# Tcof1, Treacle protein, Mus musculus (entries 1 to 236 of 473)

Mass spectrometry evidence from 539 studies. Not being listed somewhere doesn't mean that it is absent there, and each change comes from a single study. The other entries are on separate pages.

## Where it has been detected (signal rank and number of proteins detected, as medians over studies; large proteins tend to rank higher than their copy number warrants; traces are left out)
* naive CD8+ T cells; #82 of 4700 (2 studies, 79 to 86)
* KPK cells; #100 of 3700 (1 study)
* T cells; #120 of 5100 (4 studies, 76 to 820)
* lymph node T cells; #160 of 7000 (1 study)
* B cells; #150 of 6000 (3 studies, 24 to 200)
* induced regulatory T cells; #140 of 3800 (1 study)
* LLC cells; #170 of 5500 (1 study)
* KP-1 cells; #140 of 3600 (1 study)
* E0771 cells; #200 of 6000 (1 study)
* MH22a cells; #200 of 6300 (1 study)
* lung tumor-derived cells; #120 of 1800 (1 study)
* skin fibroblasts; #210 of 5400 (1 study)
* CD4+ T cells; #230 of 6100 (9 studies, middle half 83 to 700)
* hepatoma cells; #270 of 8600 (1 study)
* spleen B cells; #230 of 5900 (2 studies, 220 to 230)
* ML-1 cells; #250 of 7000 (1 study)
* B16-F10 cells; #260 of 7400 (1 study)
* colon epithelium (Mus musculus with Citrobacter rodentium); #250 of 6300 (1 study)
* embryo head; #290 of 7400 (1 study)
* Th2 cells; #300 of 7200 (2 studies, 200 to 400)
* spleen T cells; #240 of 3300 (1 study)
* activated B cells; #360 of 7800 (2 studies, 330 to 400)
* peritoneal exudate cells; #310 of 4700 (1 study)
* tenocytes; #360 of 6200 (1 study)
* CGR8 cells; #360 of 6000 (1 study)
* naive CD4+ T cells; #270 of 3500 (4 studies, 160 to 510)
* CD8+ T cells; #380 of 6500 (15 studies, middle half 290 to 740)
* Th17 cells; #320 of 4600 (2 studies, 39 to 600)
* blood progenitor cells; #440 of 8300 (1 study)
* mIMCD-3 cells; #350 of 5100 (2 studies, 310 to 400)
* splenic CD4+ T cells; #210 of 1700 (1 study)
* B16 cells; #400 of 5600 (1 study)
* marginal zone B cells; #380 of 4900 (1 study)
* splenic marginal zone B cells; #390 of 4900 (1 study)
* natural killer cells; #390 of 4600 (1 study)
* activated splenocytes; #410 of 5000 (1 study)
* bone marrow monocytes; #390 of 4100 (1 study)
* BMA3.1A7 cells; #470 of 5500 (1 study)
* kidney medullary cells; #410 of 4200 (1 study)
* preMegE bone marrow progenitors; #460 of 4200 (1 study)
* gastruloids; #530 of 5000 (1 study)
* spinal cord stem cell cultures; #540 of 4900 (1 study)
* AML cells; #580 of 5600 (1 study)
* forebrain; #680 of 7600 (1 study)
* fibroblasts; #620 of 6400 (2 studies, 550 to 690)
* CLU177 cells; #500 of 4100 (1 study)
* preCFU-E bone marrow progenitors; #520 of 4400 (1 study)
* intestinal epithelial cells; #690 of 7300 (1 study)
* thymus; #720 of 7900 (2 studies, 620 to 820)
* MutuDC cells; #660 of 6400 (1 study)
* Hoxb8-FL cells; #420 of 2600 (1 study)
* liver sinusoidal endothelial cells; #670 of 6500 (1 study)
* anterior presomitic mesoderm; #720 of 7500 (1 study)
* posterior presomitic mesoderm; #720 of 7400 (1 study)
* hematopoietic stem cells; #330 of 1500 (3 studies, 290 to 560)
* embryonic stem cells; #600 of 4900 (26 studies, middle half 490 to 980)
* Pfa1 cells; #560 of 4100 (1 study)
* bone marrow pro/pre-B cells; #570 of 4200 (1 study)
* spleen; #700 of 6300 (12 studies, middle half 490 to 1500)
* somites; #790 of 7500 (1 study)
* activated CD4+ T cells; #630 of 4600 (2 studies, 520 to 740)
* MEF cells; #670 of 5100 (1 study)
* cytotoxic T cells; #770 of 6600 (5 studies, 560 to 1400)
* lung adenocarcinoma cells; #730 of 5500 (1 study)
* RAW264.7 cells; #690 of 4900 (5 studies, 330 to 1000)
* microglia; #800 of 6100 (8 studies, middle half 690 to 1300)
* RAW264.7 cells (Mus musculus with Streptococcus suis); #560 of 2800 (1 study)
* LM3 cells; #830 of 5800 (1 study)
* Ba/F3 cells; #780 of 4900 (3 studies, 640 to 1200)
* dendritic cells; #270 of 560 (1 study)
* cortex; #930 of 6700 (1 study)
* leukemia stem cells; #910 of 6100 (2 studies, 880 to 940)
* inhibitory forebrain neurons; #720 of 3800 (1 study)
* head; #900 of 5800 (1 study)
* lineage-negative bone marrow cells; #760 of 4000 (1 study)
* J774A.1 cells; #920 of 5900 (1 study)
* blastocyst; #800 of 4400 (3 studies, 570 to 1000)
* embryo; #930 of 5700 (1 study)
* spinal cord macrophages; #1100 of 8400 (1 study)
* colon epithelial cells; #860 of 4700 (5 studies, 230 to 1500)
* cortical cultures; #410 of 1100 (1 study)
* RIL-175 cells; #550 of 1900 (1 study)
* spermatogonia; #970 of 5900 (2 studies, 370 to 1600)
* IMG microglial cells; #1100 of 7700 (2 studies, 1000 to 1300)
* immortalized bone marrow-derived macrophages; #880 of 4400 (5 studies, 410 to 940)
* Neuro-2a cells; #990 of 5200 (2 studies, 570 to 1400)
* sublingual gland; #880 of 3900 (1 study)
* muscle satellite cells; #740 of 2700 (1 study)
* BV-2 cells; #1100 of 6000 (5 studies, 370 to 2700)
* pancreatic cancer cells; #1200 of 7100 (1 study)
* neural progenitor cells; #1000 of 4600 (2 studies, 790 to 1200)
* primary myoblasts; #1000 of 5000 (2 studies, 590 to 1500)
* NIH-3T3 cells; #990 of 4600 (8 studies, middle half 750 to 1200)
* bone marrow inflammatory monocytes; #1300 of 6700 (1 study)
* colon crypt stem cells; #620 of 1600 (1 study)
* pluripotent stem cells; #1300 of 7000 (1 study)
* peritoneal mast cells; #1100 of 4700 (1 study)
* cortical projection neurons; #600 of 1400 (1 study)
* intestinal organoids; #1100 of 4600 (3 studies, 770 to 2400)
* colon (Mus musculus with Citrobacter rodentium); #1100 of 4700 (1 study)
* triceps brachii muscle; #710 of 2000 (1 study)
* embryonic fibroblasts; #1100 of 5000 (25 studies, middle half 820 to 1500)
* mammary tumor cells; #860 of 2800 (2 studies, 640 to 1100)
* Hepa 1-6 cells; #1300 of 6100 (2 studies, 700 to 1900)
* forebrain excitatory neurons; #1100 of 4700 (1 study)
* spinal cord neural stem cells; #1200 of 5400 (1 study)
* bone marrow; #1100 of 4400 (4 studies, 1100 to 4200)
* blood basophils; #1000 of 3700 (1 study)
* TtT/GF cells; #770 of 2000 (1 study)
* peritoneal macrophages; #1500 of 6800 (1 study)
* osteoclasts; #1100 of 3400 (1 study)
* LSK hematopoietic stem and progenitor cells; #700 of 1500 (1 study)
* alveolar type 2 cells; #1100 of 3700 (1 study)
* cecal submucosal edema; #850 of 2100 (1 study)
* neural retina; #1500 of 6200 (2 studies, 900 to 2100)
* immortalized macrophages; #1100 of 3400 (2 studies, 510 to 1700)
* iKras PDAC cells; #1300 of 5100 (1 study)
* mini-oocytes; #1500 of 6000 (1 study)
* mast cells; #1500 of 6600 (1 study)
* kidney abscess (Mus musculus with Staphylococcus aureus); #860 of 2100 (1 study)
* neural stem cells; #1200 of 4000 (3 studies, 1200 to 1700)
* colon absorptive progenitor cells; #770 of 1600 (1 study)
* mesangial cells; #1100 of 3500 (1 study)
* cortical neurons (Mus musculus with West Nile virus); #1300 of 4800 (1 study)
* muscle stem cells; #1500 of 5900 (2 studies, 1300 to 1600)
* bone marrow-derived macrophages; #1400 of 5100 (11 studies, middle half 1100 to 1600)
* Pfa1 embryonic fibroblasts; #840 of 1900 (1 study)
* activated T cells; #920 of 2300 (1 study)
* Renca cells; #600 of 920 (1 study)
* lung tumor; #1400 of 5000 (2 studies, 950 to 1900)
* diaphragm; #1600 of 6100 (1 study)
* Hoxb8 progenitor cells; #1400 of 4800 (1 study)
* glomerular endothelial cells; #1300 of 4000 (1 study)
* fetal liver HSPCs; #1300 of 3800 (1 study)
* lung fibroblasts; #1800 of 7100 (1 study)
* colon enterocytes; #810 of 1500 (1 study)
* intestine; #1800 of 7600 (3 studies, 740 to 2000)
* C2C12 cells; #1600 of 6100 (2 studies)
* cancer-associated fibroblasts; #1600 of 5500 (1 study)
* GT1-7 cells; #1300 of 3700 (1 study)
* embryonic cerebral cortex; #1700 of 6200 (2 studies, 1500 to 1800)
* olfactory bulb; #1300 of 3600 (1 study)
* neocortex; #1500 of 5100 (1 study)
* Y1 cells; #1200 of 3400 (1 study)
* colon secretory progenitor cells; #720 of 1100 (1 study)
* neuroblastoma tumor; #2000 of 8200 (2 studies, 1500 to 2500)
* glomeruli; #2100 of 9700 (1 study)
* cerebral cortex; #1700 of 6300 (7 studies, 700 to 2600)
* lens; #1200 of 3100 (2 studies, 880 to 1600)
* spermatocytes; #1800 of 7000 (1 study)
* abscess interface (Mus musculus with Staphylococcus aureus); #1000 of 2200 (1 study)
* AML12 cells; #1400 of 4100 (3 studies, 1300 to 2200)
* primary neurons; #2100 of 9200 (1 study)
* cortical GFP-negative cells; #1400 of 3900 (2 studies, 980 to 1800)
* kidney; #1700 of 5900 (9 studies, middle half 1600 to 3000)
* cortical neurons; #1700 of 5800 (6 studies, 840 to 3300)
* lung neutrophils; #1400 of 4000 (2 studies, 940 to 1900)
* paw skin; #1900 of 6900 (2 studies, 1800 to 2000)
* kidney glomerulus; #2200 of 8800 (1 study)
* hepatocytes; #1900 of 6600 (3 studies, 1700 to 2300)
* colon; #2000 of 7500 (5 studies, 1700 to 3500)
* podocytes; #1700 of 5500 (2 studies, 1500 to 1900)
* glomerulus; #1700 of 5100 (4 studies, 1600 to 2500)
* CT26 cells; #1100 of 2100 (1 study)
* dorsal root ganglion macrophages; #1000 of 1900 (1 study)
* liver endothelial cells; #1500 of 4100 (1 study)
* round spermatids; #2000 of 7000 (1 study)
* femur; #1900 of 6200 (1 study)
* NCU10K cells; #1400 of 3600 (1 study)
* nucleus pulposus; #1600 of 4300 (1 study)
* macrophages; #1800 of 5500 (2 studies, 1500 to 2100)
* pancreatic cancer organoids; #1800 of 5100 (1 study)
* pre-B cells; #1300 of 3000 (2 studies, 790 to 1900)
* pelvis; #1900 of 6100 (1 study)
* prefrontal cortex; #2000 of 6200 (3 studies, 1600 to 2500)
* jejunum; #2100 of 6700 (2 studies, 1400 to 2700)
* colonic mucus; #980 of 1500 (1 study)
* retina; #1700 of 4500 (9 studies, middle half 1300 to 2500)
* gonadal white adipocytes; #2200 of 7600 (1 study)
* cultured microglia; #2200 of 7000 (1 study)
* type II pneumocytes; #1000 of 1600 (1 study)
* Paneth cells (Mus musculus with Salmonella enterica); #1800 of 4600 (1 study)
* Paneth cells; #1800 of 4600 (1 study)
* small intestine epithelium; #1700 of 4200 (2 studies, 1300 to 2200)
* pancreatic epithelial cells; #2000 of 5400 (1 study)
* muscle; #1600 of 3500 (2 studies, 1000 to 2100)
* heart left ventricle; #1900 of 5000 (3 studies, 1300 to 2600)
* tendon; #1500 of 3000 (2 studies, 450 to 2500)
* 8-cell embryo; #1700 of 3900 (2 studies, 1600 to 1800)
* γδT17 cells; #2200 of 6100 (1 study)
* submandibular gland; #1700 of 3900 (1 study)
* forearm bone; #2300 of 6400 (1 study)
* blood myeloid cells; #2200 of 6000 (1 study)
* midbrain; #2100 of 5100 (1 study)
* bone marrow neutrophils; #1800 of 4000 (3 studies, 1800 to 2000)
* striatum; #2400 of 6500 (4 studies, 1300 to 4100)
* thalamus; #2800 of 8800 (1 study)
* MPC3 cells; #1500 of 2500 (1 study)
* liver; #2300 of 5800 (39 studies, middle half 1700 to 3400)
* intestinal crypts; #1800 of 3800 (2 studies, 1300 to 2400)
* cortical thymic epithelial cells; #1600 of 2900 (1 study)
* hematopoietic progenitor cells; #2500 of 6600 (1 study)
* splenic red pulp macrophages; #2400 of 6400 (1 study)
* bEnd.3 cells; #2300 of 5600 (1 study)
* cardiac endothelial cells; #1400 of 2100 (1 study)
* muscle-tendon junction; #1800 of 3400 (1 study)
* testis; #2500 of 6600 (6 studies, 2100 to 4200)
* cecum; #2000 of 4200 (1 study)
* lung; #2400 of 6000 (16 studies, middle half 1700 to 3300)
* ileum; #2500 of 6100 (1 study)
* cardiac outflow tract; #2500 of 6200 (1 study)
* reprogrammed hepatocytes; #2000 of 3800 (1 study)
* calvaria; #2200 of 4600 (1 study)
* heart; #2500 of 5900 (7 studies, 620 to 4000)
* T-cell blasts; #2100 of 4100 (1 study)
* forepaw; #1900 of 3500 (1 study)
* sciatic nerve; #2700 of 7000 (3 studies, 2500 to 3400)
* aorta; #2200 of 4600 (2 studies, 2200 to 2300)
* pancreatic islets; #2800 of 7200 (4 studies, 1600 to 3600)
* proximal colon; #2600 of 5900 (1 study)
* ovary; #2800 of 6900 (2 studies, 1800 to 3800)
* distal colon; #2600 of 6000 (1 study)
* 3T3-L1 adipocytes; #1800 of 3000 (1 study)
* astrocytes; #2700 of 6200 (1 study)
* small intestine; #2400 of 5200 (1 study)
* large intestine; #2900 of 7300 (1 study)
* brown adipose tissue; #2700 of 6000 (3 studies, 1300 to 3900)
* bone marrow-derived dendritic cells; #2000 of 3200 (1 study)
* visceral adipose tissue; #2900 of 6300 (2 studies, 1700 to 4100)
* right atrium; #2700 of 5500 (2 studies, 2300 to 3100)
* small cell lung cancer cells; #2800 of 5700 (1 study)
* Hoxb8-derived macrophages; #2400 of 4300 (1 study)
* brain endothelial cells; #2400 of 4300 (5 studies, 1800 to 4200)
* hippocampus; #2500 of 4500 (10 studies, middle half 1600 to 2900)
* preosteoclasts; #2800 of 5600 (1 study)
* retinal progenitor cells; #2600 of 4700 (1 study)